CYP Peptidyl-prolyl cis-trans isomerase in Solanum lycopersicum

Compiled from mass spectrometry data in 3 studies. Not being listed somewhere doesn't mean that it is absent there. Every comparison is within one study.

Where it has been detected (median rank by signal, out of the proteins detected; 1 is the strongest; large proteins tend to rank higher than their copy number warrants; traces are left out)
  stamen — #150 of 2100 (1 study)

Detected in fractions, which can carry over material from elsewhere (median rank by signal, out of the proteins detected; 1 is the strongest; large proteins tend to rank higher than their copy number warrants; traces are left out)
  phloem exudate — #15 of 1900 (1 study)
  xylem sap — #10 of 810 (1 study)

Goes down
  300 µM MnCl2 vs 4.6 µM MnCl2 (8 days), in xylem sap of hydroponically grown tomato plants: 4.1x (n=6)